Histone H3.3 (HTR4), Arabidopsis thaliana

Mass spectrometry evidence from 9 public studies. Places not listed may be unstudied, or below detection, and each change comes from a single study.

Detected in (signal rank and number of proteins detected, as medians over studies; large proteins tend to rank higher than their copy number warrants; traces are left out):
* root; rank 290 of 7600 (3 studies, 42 to 1400)
* seedling (Arabidopsis thaliana with Actinacidiphila bryophytorum); rank 400 of 2400 (1 study)
* seed; rank 790 of 7800 (1 study)
* seedling (Arabidopsis thaliana with Actinacidiphila cocklensis); rank 450 of 2400 (1 study)
* whole plant; rank 2300 of 8500 (2 studies, 230 to 4400)
* shoot; rank 2400 of 6100 (2 studies, 990 to 3800)

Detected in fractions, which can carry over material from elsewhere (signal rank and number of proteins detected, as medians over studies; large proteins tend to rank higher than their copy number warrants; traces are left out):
* leaf, thylakoid membranes; rank 88 of 2000 (1 study)
* shoot, thylakoids; rank 170 of 2600 (1 study)

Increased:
* carbon starvation vs control with carbon [Arabidopsis thaliana Col-0 plants]: 2.8-fold (n=4)
* carbon starvation vs control with carbon, in atg5 knockout [Arabidopsis thaliana plants]: quantified only in atg5 carbon starvation (n=4)
* carbon starvation vs control with carbon, in atg7 knockout [Arabidopsis thaliana plants]: quantified only in atg7 carbon starvation (n=4)